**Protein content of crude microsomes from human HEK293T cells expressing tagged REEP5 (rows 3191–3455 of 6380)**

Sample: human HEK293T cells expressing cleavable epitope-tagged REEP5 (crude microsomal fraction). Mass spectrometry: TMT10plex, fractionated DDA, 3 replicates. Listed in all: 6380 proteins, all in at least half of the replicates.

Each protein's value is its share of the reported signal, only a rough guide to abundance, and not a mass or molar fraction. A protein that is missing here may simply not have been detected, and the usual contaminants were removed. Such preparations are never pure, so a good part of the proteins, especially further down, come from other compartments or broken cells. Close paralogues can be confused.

Rank	Gene	Accession	Description	Share (ppm)	Usual location
3191	GTPBP6	O43824	Putative GTP-binding protein 6	28	
3192	PAK1	Q13153	Serine/threonine-protein kinase PAK 1	28	cytoplasm and cell junction
3193	SMG8	Q8ND04	Nonsense-mediated mRNA decay factor SMG8	28	
3194	NKAP	Q8N5F7	NF-kappa-B-activating protein	28	nucleus
3195	TIMM50	Q3ZCQ8	Mitochondrial import inner membrane translocase subunit TIM50	28	mitochondrion and nucleus
3196	ZNF275	Q9NSD4	Zinc finger protein 275	28	nucleus
3197	DUSP11	O75319	RNA/RNP complex-1-interacting phosphatase	28	nucleus
3198	OXSR1	O95747	Serine/threonine-protein kinase OSR1	28	cytoplasm
3199	TMEM192	Q8IY95	Transmembrane protein 192	28	lysosome and late endosome
3200	ECEL1	O95672	Endothelin-converting enzyme-like 1	28	membrane
3201	SMAD5	Q99717	Mothers against decapentaplegic homolog 5	28	cytoplasm and nucleus
3202	LSG1	Q9H089	Large subunit GTPase 1 homolog	28	cytoplasm and endoplasmic reticulum
3203	SOAT1	P35610	Sterol O-acyltransferase 1	28	endoplasmic reticulum
3204	TAOK3	Q9H2K8	Serine/threonine-protein kinase TAO3	28	cytoplasm and cell membrane
3205	CNOT10	Q9H9A5	CCR4-NOT transcription complex subunit 10	28	cytoplasm and nucleus
3206	ARFGEF1	Q9Y6D6	Brefeldin A-inhibited guanine nucleotide-exchange protein 1	28	cytoplasm and perinuclear region
3207	NOP9	Q86U38	Nucleolar protein 9	28	
3208	FOCAD	Q5VW36	Focadhesin	28	cell junction and focal adhesion
3209	MAN1A1	P33908	Mannosyl-oligosaccharide 1,2-alpha-mannosidase IA	28	Golgi
3210	ABHD3	Q8WU67	Phospholipase ABHD3	28	membrane
3211	RNASEH2A	O75792	Ribonuclease H2 subunit A	28	nucleus
3212	CCDC50	Q8IVM0	Coiled-coil domain-containing protein 50	28	cytoplasm
3213	ACTR8	Q9H981	Actin-related protein 8	28	nucleus and chromosome
3214	CTTNBP2NL	Q9P2B4	CTTNBP2 N-terminal-like protein	28	cell projection and lamellipodium
3215	TRMT5	Q32P41	tRNA (guanine(37)-N(1))-methyltransferase	27	mitochondrion and nucleus
3216	LANCL1	O43813	Glutathione S-transferase LANCL1	27	cytoplasm and cell membrane
3217	USP48	Q86UV5	Ubiquitin carboxyl-terminal hydrolase 48	27	cytoplasm and nucleus
3218	GPRASP2	Q96D09	G-protein coupled receptor-associated sorting protein 2	27	
3219	SLC30A5	Q8TAD4	Proton-coupled zinc antiporter SLC30A5	27	Golgi and cytoplasmic vesicle
3220	BBX	Q8WY36	HMG box transcription factor BBX	27	nucleus
3221	METTL16	Q86W50	RNA N(6)-adenosine-methyltransferase METTL16	27	nucleus and cytoplasm
3222	ADAM15	Q13444	Disintegrin and metalloproteinase domain-containing protein 15	27	endomembrane system and cell junction
3223	GPATCH8	Q9UKJ3	G patch domain-containing protein 8	27	
3224	MBNL1	Q9NR56	Muscleblind-like protein 1	27	nucleus and cytoplasm
3225	HOMER1	Q86YM7	Homer protein homolog 1	27	cytoplasm and postsynaptic density
3226	SEMA4C	Q9C0C4	Semaphorin-4C	27	postsynaptic density membrane and cytoplasmic vesicle
3227	MFF	Q9GZY8	Mitochondrial fission factor	27	mitochondrion and peroxisome
3228	NCR3LG1	Q68D85	Natural cytotoxicity triggering receptor 3 ligand 1	27	cell membrane
3229	CCDC8	Q9H0W5	Coiled-coil domain-containing protein 8	27	cytoplasm and cytoskeleton
3230	TMED8	Q6PL24	Protein TMED8	27	
3231	ORC2	Q13416	Origin recognition complex subunit 2	27	nucleus
3232	KIF18A	Q8NI77	Kinesin-like protein KIF18A	27	cell projection and ruffle
3233	RTEL1	Q9NZ71	Regulator of telomere elongation helicase 1	27	nucleus
3234	SLIRP	Q9GZT3	SRA stem-loop-interacting RNA-binding protein, mitochondrial	27	mitochondrion and nucleus
3235	SMAD3	P84022	Mothers against decapentaplegic homolog 3	27	cytoplasm and nucleus
3236	DAP3	P51398	Small ribosomal subunit protein mS29	27	mitochondrion
3237	GSTM3	P21266	Glutathione S-transferase Mu 3	27	cytoplasm
3238	HERC1	Q15751	Probable E3 ubiquitin-protein ligase HERC1	27	membrane and cytoplasm
3239	RPE	Q96AT9	Ribulose-phosphate 3-epimerase	27	
3240	ZNF277	Q9NRM2	Zinc finger protein 277	27	nucleus
3241	NIN	Q8N4C6	Ninein	27	cytoplasm and cytoskeleton
3242	TLE3	Q04726	Transducin-like enhancer protein 3	27	nucleus
3243	PKP4	Q99569	Plakophilin-4	27	cell junction and desmosome
3244	GPC4	O75487	Glypican-4	27	cell membrane and secreted
3245	PDE4DIP	Q5VU43	Myomegalin	27	Golgi and cytoplasm
3246	PRP4K	Q13523	Serine/threonine-protein kinase PRP4 homolog	27	nucleus and chromosome
3247	TONSL	Q96HA7	Tonsoku-like protein	27	nucleus and chromosome
3248	CNOT2	Q9NZN8	CCR4-NOT transcription complex subunit 2	27	cytoplasm and nucleus
3249	THOC3	Q96J01	THO complex subunit 3	27	nucleus
3250	OSBPL11	Q9BXB4	Oxysterol-binding protein-related protein 11	27	late endosome membrane and Golgi
3251	ADO	Q96SZ5	2-aminoethanethiol dioxygenase	27	
3252	PKMYT1	Q99640	Membrane-associated tyrosine- and threonine-specific cdc2-inhibitory kinase	27	endoplasmic reticulum and Golgi
3253	GATB	O75879	Glutamyl-tRNA(Gln) amidotransferase subunit B, mitochondrial	27	mitochondrion
3254	WASF2	Q9Y6W5	Actin-binding protein WASF2	27	cytoplasm and cytoskeleton
3255	TBC1D5	Q92609	TBC1 domain family member 5	27	endosome membrane and cytoplasmic vesicle
3256	EIF4ENIF1	Q9NRA8	Eukaryotic translation initiation factor 4E transporter	27	cytoplasm and p-body
3257	AACS	Q86V21	Acetoacetyl-CoA synthetase	27	cytoplasm and cytosol
3258	ARL8B	Q9NVJ2	ADP-ribosylation factor-like protein 8B	27	late endosome membrane and lysosome
3259	BBS2	Q9BXC9	BBSome complex member BBS2	27	cell projection and cilium membrane
3260	ACADVL	P49748	Very long-chain specific acyl-CoA dehydrogenase, mitochondrial	27	mitochondrion
3261	IFT172	Q9UG01	Intraflagellar transport protein 172 homolog	27	cell projection and cilium
3262	RRAGD	Q9NQL2	Ras-related GTP-binding protein D	27	cytoplasm and nucleus
3263	ABHD16A	O95870	Phosphatidylserine lipase ABHD16A	27	membrane
3264	RNH1	P13489	Ribonuclease inhibitor	27	cytoplasm and nucleus
3265	UBE2J2	Q8N2K1	Ubiquitin-conjugating enzyme E2 J2	27	endoplasmic reticulum
3266	VTI1B	Q9UEU0	Vesicle transport through interaction with t-SNAREs homolog 1B	26	early endosome membrane and late endosome membrane
3267	SRCAP	Q6ZRS2	Helicase SRCAP	26	nucleus
3268	UBA3	Q8TBC4	NEDD8-activating enzyme E1 catalytic subunit	26	
3269	EP300	Q09472	Histone acetyltransferase p300	26	cytoplasm and nucleus
3270	LACTB2	Q53H82	Endoribonuclease LACTB2	26	mitochondrion
3271	WWP1	Q9H0M0	NEDD4-like E3 ubiquitin-protein ligase WWP1	26	cytoplasm and cell membrane
3272	PTK2	Q05397	Focal adhesion kinase 1	26	cell junction and focal adhesion
3273	CPNE8	Q86YQ8	Copine-8	26	
3274	MXRA7	P84157	Matrix-remodeling-associated protein 7	26	membrane
3275	EXD2	Q9NVH0	Exonuclease 3'-5' domain-containing protein 2	26	mitochondrion and nucleus
3276	CPAP	Q9HC77	Centrosomal P4.1-associated protein	26	cytoplasm and cytoskeleton
3277	PATZ1	Q9HBE1	POZ-, AT hook-, and zinc finger-containing protein 1	26	nucleus
3278	TRIM4	Q9C037	E3 ubiquitin-protein ligase TRIM4	26	cytoplasm
3279	AGTPBP1	Q9UPW5	Cytosolic carboxypeptidase 1	26	cytoplasm and cytosol
3280	MAP3K21	Q5TCX8	Mitogen-activated protein kinase kinase kinase 21	26	
3281	FKBP15	Q5T1M5	FK506-binding protein 15	26	cytoplasm and cell projection
3282	GPD2	P43304	Glycerol-3-phosphate dehydrogenase, mitochondrial	26	mitochondrion
3283	TMEM97	Q5BJF2	Sigma intracellular receptor 2	26	rough endoplasmic reticulum membrane and nucleus
3284	CERT1	Q9Y5P4	Ceramide transfer protein	26	cytoplasm and Golgi
3285	NISCH	Q9Y2I1	Nischarin	26	cell membrane and cytoplasm
3286	PPM1L	Q5SGD2	Protein phosphatase 1L	26	membrane
3287	PIEZO1	Q92508	Piezo-type mechanosensitive ion channel component 1	26	endoplasmic reticulum and cell membrane
3288	ALG6	Q9Y672	Dolichyl pyrophosphate Man9GlcNAc2 alpha-1,3-glucosyltransferase	26	endoplasmic reticulum
3289	MTARC1	Q5VT66	Mitochondrial amidoxime-reducing component 1	26	mitochondrion and membrane
3290	MAP3K2	Q9Y2U5	Mitogen-activated protein kinase kinase kinase 2	26	cytoplasm and nucleus
3291	ZNF839	A8K0R7	Zinc finger protein 839	26	
3292	ANKRD27	Q96NW4	Ankyrin repeat domain-containing protein 27	26	early endosome and late endosome
3293	IFT81	Q8WYA0	Intraflagellar transport protein 81 homolog	26	cell projection and cilium
3294	GDE1	Q9NZC3	Glycerophosphodiester phosphodiesterase 1	26	cell membrane and cytoplasmic vesicle membrane
3295	CDC7	O00311	Cell division cycle 7-related protein kinase	26	nucleus
3296	LRRCC1	Q9C099	Leucine-rich repeat and coiled-coil domain-containing protein 1	26	cytoplasm and cytoskeleton
3297	LRRC8C	Q8TDW0	Volume-regulated anion channel subunit LRRC8C	26	cell membrane and endoplasmic reticulum
3298	PIK3R3	Q92569	Phosphatidylinositol 3-kinase regulatory subunit gamma	26	
3299	TLE4	Q04727	Transducin-like enhancer protein 4	26	nucleus
3300	RNF213	Q63HN8	E3 ubiquitin-protein ligase RNF213	26	cytoplasm and cytosol
3301	TP53BP2	Q13625	Apoptosis-stimulating of p53 protein 2	26	cytoplasm and perinuclear region
3302	PEF1	Q9UBV8	Peflin	26	cytoplasm and endoplasmic reticulum
3303	PIN4	Q9Y237	Peptidyl-prolyl cis-trans isomerase NIMA-interacting 4	26	nucleus and nucleolus
3304	RNF25	Q96BH1	E3 ubiquitin-protein ligase RNF25	26	cytoplasm
3305	NAPB	Q9H115	Beta-soluble NSF attachment protein	26	membrane
3306	POLR1F	Q3B726	DNA-directed RNA polymerase I subunit RPA43	26	nucleus and nucleolus
3307	CLK3	P49761	Dual specificity protein kinase CLK3	26	nucleus and cytoplasm
3308	PPT1	P50897	Palmitoyl-protein thioesterase 1	26	lysosome and secreted
3309	MRPL48	Q96GC5	Large ribosomal subunit protein mL48	26	mitochondrion
3310	GON4L	Q3T8J9	GON-4-like protein	26	nucleus
3311	ADISSP	Q9GZN8	Adipose-secreted signaling protein	26	secreted
3312	ESS2	Q96DF8	Splicing factor ESS-2 homolog	26	nucleus
3313	CNN3	Q15417	Calponin-3	25	
3314	F11R	Q9Y624	Junctional adhesion molecule A	25	cell junction and tight junction
3315	TMEM131	Q92545	Transmembrane protein 131	25	membrane
3316	USP34	Q70CQ2	Ubiquitin carboxyl-terminal hydrolase 34	25	
3317	DLGAP5	Q15398	Disks large-associated protein 5	25	nucleus and cytoplasm
3318	SKP2	Q13309	S-phase kinase-associated protein 2	25	cytoplasm and nucleus
3319	PCSK6	P29122	Proprotein convertase subtilisin/kexin type 6	25	secreted and endoplasmic reticulum
3320	GEMIN6	Q8WXD5	Gem-associated protein 6	25	nucleus and nucleoplasm
3321	PDCD4	Q53EL6	Programmed cell death protein 4	25	nucleus and cytoplasm
3322	YEATS2	Q9ULM3	YEATS domain-containing protein 2	25	nucleus
3323	PPP2R5D	Q14738	Serine/threonine-protein phosphatase 2A 56 kDa regulatory subunit delta isoform	25	cytoplasm and nucleus
3324	MRPL28	Q13084	Large ribosomal subunit protein bL28m	25	mitochondrion
3325	SUPV3L1	Q8IYB8	ATP-dependent RNA helicase SUPV3L1, mitochondrial	25	nucleus and mitochondrion
3326	USP8	P40818	Ubiquitin carboxyl-terminal hydrolase 8	25	cytoplasm and nucleus
3327	NFRKB	Q6P4R8	Nuclear factor related to kappa-B-binding protein	25	nucleus
3328	NHEJ1	Q9H9Q4	Non-homologous end-joining factor 1	25	nucleus and chromosome
3329	SLC38A1	Q9H2H9	Sodium-coupled neutral amino acid symporter 1	25	cell membrane
3330	TRIM25	Q14258	E3 ubiquitin/ISG15 ligase TRIM25	25	cytoplasm and stress granule
3331	LRP12	Q9Y561	Low-density lipoprotein receptor-related protein 12	25	membrane and coated pit
3332	SESTD1	Q86VW0	SEC14 domain and spectrin repeat-containing protein 1	25	
3333	MMS19	Q96T76	MMS19 nucleotide excision repair protein homolog	25	nucleus and cytoplasm
3334	IGF1R	P08069	Insulin-like growth factor 1 receptor	25	cell membrane
3335	ZC3H7A	Q8IWR0	Zinc finger CCCH domain-containing protein 7A	25	nucleus
3336	CADM1	Q9BY67	Cell adhesion molecule 1	25	cell membrane and synapse
3337	TRIP4	Q15650	Activating signal cointegrator 1	25	nucleus and cytoplasm
3338	DCK	P27707	Deoxycytidine kinase	25	nucleus
3339	SDK2	Q58EX2	Protein sidekick-2	25	cell membrane and synapse
3340	UPF2	Q9HAU5	Regulator of nonsense transcripts 2	25	cytoplasm and perinuclear region
3341	NDUFA13	Q9P0J0	NADH dehydrogenase [ubiquinone] 1 alpha subcomplex subunit 13	25	mitochondrion and nucleus
3342	GGA2	Q9UJY4	ADP-ribosylation factor-binding protein GGA2	25	Golgi and endosome membrane
3343	KIF15	Q9NS87	Kinesin-like protein KIF15	25	cytoplasm and cytoskeleton
3344	SVIL	O95425	Supervillin	25	cell membrane and cytoplasm
3345	HOOK3	Q86VS8	Protein Hook homolog 3	25	cytoplasm and cytoskeleton
3346	GRAMD1C	Q8IYS0	Protein Aster-C	25	endoplasmic reticulum and cell membrane
3347	UBE2Q1	Q7Z7E8	Ubiquitin-conjugating enzyme E2 Q1	25	nucleus and cell projection
3348	ACAA2	P42765	3-ketoacyl-CoA thiolase, mitochondrial	25	mitochondrion
3349	CGGBP1	Q9UFW8	CGG triplet repeat-binding protein 1	25	nucleus
3350	SMYD2	Q9NRG4	N-lysine methyltransferase SMYD2	25	cytoplasm and cytosol
3351	ERCC4	Q92889	DNA repair endonuclease XPF	25	nucleus and chromosome
3352	PARD3	Q8TEW0	Partitioning defective 3 homolog	25	cytoplasm and endomembrane system
3353	ADD3	Q9UEY8	Gamma-adducin	25	cytoplasm and cytoskeleton
3354	MYO9B	Q13459	Unconventional myosin-IXb	25	cytoplasm and cell cortex
3355	OSGEPL1	Q9H4B0	tRNA N6-adenosine threonylcarbamoyltransferase, mitochondrial	25	mitochondrion
3356	GRSF1	Q12849	G-rich sequence factor 1	25	mitochondrion and cytoplasm
3357	TMEM185B	Q9H7F4	Transmembrane protein 185B	25	membrane
3358	ADPGK	Q9BRR6	ADP-dependent glucokinase	25	secreted
3359	SCLT1	Q96NL6	Sodium channel and clathrin linker 1	25	cytoplasm and cytoskeleton
3360	MPDU1	O75352	Mannose-P-dolichol utilization defect 1 protein	25	membrane
3361	TMEM41A	Q96HV5	Transmembrane protein 41A	25	membrane
3362	RANBP10	Q6VN20	Ran-binding protein 10	25	cytoplasm and cytosol
3363	ATP6V1F	Q16864	V-type proton ATPase subunit F	25	cytoplasmic vesicle and secretory vesicle
3364	MSH3	P20585	DNA mismatch repair protein Msh3	25	
3365	RECQL5	O94762	ATP-dependent DNA helicase Q5	25	nucleus and nucleoplasm
3366	FMNL2	Q96PY5	Formin-like protein 2	25	cytoplasm
3367	MRPL1	Q9BYD6	Large ribosomal subunit protein uL1m	25	mitochondrion
3368	NDE1	Q9NXR1	Nuclear distribution protein nudE homolog 1	25	cytoplasm and cytoskeleton
3369	NDUFS8	O00217	NADH dehydrogenase [ubiquinone] iron-sulfur protein 8, mitochondrial	25	mitochondrion
3370	DVL2	O14641	Segment polarity protein dishevelled homolog DVL-2	25	cell membrane and cytoplasm
3371	GPR180	Q86V85	Integral membrane protein GPR180	25	membrane
3372	IMPA2	O14732	Inositol monophosphatase 2	25	cytoplasm
3373	DUT	P33316	Deoxyuridine 5'-triphosphate nucleotidohydrolase, mitochondrial	25	nucleus and mitochondrion
3374	FAM98B	Q52LJ0	Protein FAM98B	25	nucleus and cytoplasm
3375	RAD18	Q9NS91	E3 ubiquitin-protein ligase RAD18	25	nucleus and cytoplasm
3376	TTK	P33981	Dual specificity protein kinase TTK	25	
3377	NUP43	Q8NFH3	Nucleoporin Nup43	25	chromosome and centromere
3378	QKI	Q96PU8	KH domain-containing RNA-binding protein QKI	24	nucleus and cytoplasm
3379	MARCKS	P29966	Myristoylated alanine-rich C-kinase substrate	24	cell membrane and cytoplasm
3380	AGPAT2	O15120	1-acyl-sn-glycerol-3-phosphate acyltransferase beta	24	endoplasmic reticulum
3381	DHX33	Q9H6R0	ATP-dependent RNA helicase DHX33	24	nucleus and nucleolus
3382	SLC5A6	Q9Y289	Sodium-dependent multivitamin transporter	24	cell membrane and apical cell membrane
3383	ZUP1	Q96AP4	Zinc finger-containing ubiquitin peptidase 1	24	cytoplasm and nucleus
3384	POLG	P54098	DNA polymerase subunit gamma-1	24	mitochondrion
3385	RRM2	P31350	Ribonucleoside-diphosphate reductase subunit M2	24	cytoplasm and nucleus
3386	PQBP1	O60828	Polyglutamine-binding protein 1	24	nucleus and cytoplasmic granule
3387	TRMT112	Q9UI30	Multifunctional methyltransferase subunit TRM112-like protein	24	nucleus and nucleoplasm
3388	SIRT1	Q96EB6	NAD-dependent protein deacetylase sirtuin-1	24	nucleus and pml body
3389	KAT8	Q9H7Z6	Histone acetyltransferase KAT8	24	nucleus and chromosome
3390	DERL1	Q9BUN8	Derlin-1	24	endoplasmic reticulum
3391	DBNL	Q9UJU6	Drebrin-like protein	24	cytoplasm and cytoskeleton
3392	KANK2	Q63ZY3	KN motif and ankyrin repeat domain-containing protein 2	24	cytoplasm and mitochondrion
3393	THAP12	O43422	52 kDa repressor of the inhibitor of the protein kinase	24	
3394	RAD21	O60216	Double-strand-break repair protein rad21 homolog	24	nucleus and chromosome
3395	PGLS	O95336	6-phosphogluconolactonase	24	cytoplasm
3396	PPFIA3	O75145	Liprin-alpha-3	24	cytoplasm and cytoplasmic vesicle
3397	RAB29	O14966	Ras-related protein Rab-7L1	24	cell membrane and cytoplasm
3398	COPS7A	Q9UBW8	COP9 signalosome complex subunit 7a	24	cytoplasm and nucleus
3399	SLC20A2	Q08357	Sodium-dependent phosphate transporter 2	24	cell membrane and apical cell membrane
3400	ANKIB1	Q9P2G1	Ankyrin repeat and IBR domain-containing protein 1	24	
3401	PGAM4	Q8N0Y7	Probable phosphoglycerate mutase 4	24	
3402	PAN2	Q504Q3	PAN2-PAN3 deadenylation complex catalytic subunit PAN2	24	cytoplasm and p-body
3403	RABGGTA	Q92696	Geranylgeranyl transferase type-2 subunit alpha	24	
3404	RBM15B	Q8NDT2	Putative RNA-binding protein 15B	24	nucleus and nucleoplasm
3405	COP1	Q8NHY2	E3 ubiquitin-protein ligase COP1	24	nucleus and cytoplasm
3406	COMMD4	Q9H0A8	COMM domain-containing protein 4	24	cytoplasm and nucleus
3407	METTL2A	Q96IZ6	tRNA N(3)-cytidine methyltransferase METTL2A	24	cytoplasm
3408	IQSEC1	Q6DN90	IQ motif and SEC7 domain-containing protein 1	24	cytoplasm and nucleus
3409	PEX5	P50542	Peroxisomal targeting signal 1 receptor	24	cytoplasm and cytosol
3410	UBE2R2	Q712K3	Ubiquitin-conjugating enzyme E2 R2	24	
3411	COTL1	Q14019	Coactosin-like protein	24	cytoplasm and cytoskeleton
3412	PGAM5	Q96HS1	Serine/threonine-protein phosphatase PGAM5, mitochondrial	24	mitochondrion
3413	PPP6R3	Q5H9R7	Serine/threonine-protein phosphatase 6 regulatory subunit 3	24	cytoplasm and nucleus
3414	SF1	Q15637	Splicing factor 1	24	nucleus
3415	USP1	O94782	Ubiquitin carboxyl-terminal hydrolase 1	24	nucleus
3416	SULF2	Q8IWU5	Extracellular sulfatase Sulf-2	24	endoplasmic reticulum and Golgi
3417	CSPP1	Q1MSJ5	Centrosome and spindle pole-associated protein 1	24	cytoplasm and cytoskeleton
3418	UTP25	Q68CQ4	U3 small nucleolar RNA-associated protein 25 homolog	24	nucleus and nucleolus
3419	POLR2G	P62487	DNA-directed RNA polymerase II subunit RPB7	24	nucleus
3420	VAC14	Q08AM6	Protein VAC14 homolog	24	endosome membrane and microsome membrane
3421	RRAGA	Q7L523	Ras-related GTP-binding protein A	24	cytoplasm and nucleus
3422	APPL1	Q9UKG1	DCC-interacting protein 13-alpha	24	early endosome membrane and nucleus
3423	ANTXR1	Q9H6X2	Anthrax toxin receptor 1	24	cell membrane and cell projection
3424	TRMT11	Q7Z4G4	tRNA (guanine(10)-N(2))-methyltransferase TRMT11	24	cytoplasm
3425	LMO7	Q8WWI1	LIM domain only protein 7	24	
3426	JMJD4	Q9H9V9	2-oxoglutarate and iron-dependent oxygenase JMJD4	24	cytoplasm
3427	DOCK8	Q8NF50	Dedicator of cytokinesis protein 8	24	cytoplasm and cell membrane
3428	ATAD3C	Q5T2N8	ATPase family AAA domain-containing protein 3C	24	
3429	CNOT3	O75175	CCR4-NOT transcription complex subunit 3	24	cytoplasm and nucleus
3430	PEX19	P40855	Peroxisomal biogenesis factor 19	24	cytoplasm and peroxisome
3431	OTULIN	Q96BN8	Ubiquitin thioesterase otulin	24	cytoplasm
3432	HIRIP3	Q9BW71	HIRA-interacting protein 3	23	nucleus
3433	NPLOC4	Q8TAT6	Nuclear protein localization protein 4 homolog	23	cytoplasm and cytosol
3434	NDUFA5	Q16718	NADH dehydrogenase [ubiquinone] 1 alpha subcomplex subunit 5	23	mitochondrion
3435	DIP2A	Q14689	Disco-interacting protein 2 homolog A	23	cell membrane and mitochondrion
3436	KCTD5	Q9NXV2	BTB/POZ domain-containing protein KCTD5	23	cytoplasm and cytosol
3437	STRIP2	Q9ULQ0	Striatin-interacting protein 2	23	cytoplasm
3438	SYNM	O15061	Synemin	23	cytoplasm and cytoskeleton
3439	REV1	Q9UBZ9	DNA repair protein REV1	23	nucleus
3440	MRPL38	Q96DV4	Large ribosomal subunit protein mL38	23	mitochondrion
3441	SLC19A1	P41440	Reduced folate transporter	23	cell membrane and apical cell membrane
3442	METTL2B	Q6P1Q9	tRNA N(3)-cytidine methyltransferase METTL2B	23	cytoplasm
3443	VPS33A	Q96AX1	Vacuolar protein sorting-associated protein 33A	23	cytoplasmic vesicle and late endosome membrane
3444	NF2	P35240	Merlin	23	cell projection and filopodium membrane
3445	SUN1	O94901	SUN domain-containing protein 1	23	nucleus
3446	MRPL21	Q7Z2W9	Large ribosomal subunit protein bL21m	23	mitochondrion
3447	PDLIM7	Q9NR12	PDZ and LIM domain protein 7	23	cytoplasm and cytoskeleton
3448	NELFCD	Q8IXH7	Negative elongation factor C/D	23	nucleus
3449	DOCK9	Q9BZ29	Dedicator of cytokinesis protein 9	23	endomembrane system
3450	LLGL1	Q15334	Lethal(2) giant larvae protein homolog 1	23	early endosome membrane and Golgi
3451	GCFC2	P16383	Intron Large complex component GCFC2	23	nucleus and nucleoplasm
3452	SMAP1	Q8IYB5	Stromal membrane-associated protein 1	23	cell membrane
3453	HOXD13	P35453	Homeobox protein Hox-D13	23	nucleus
3454	AMBRA1	Q9C0C7	Activating molecule in BECN1-regulated autophagy protein 1	23	endoplasmic reticulum and cytoplasm
3455	CFAP298	P57076	Cilia- and flagella-associated protein 298	23	cytoplasm and cytoskeleton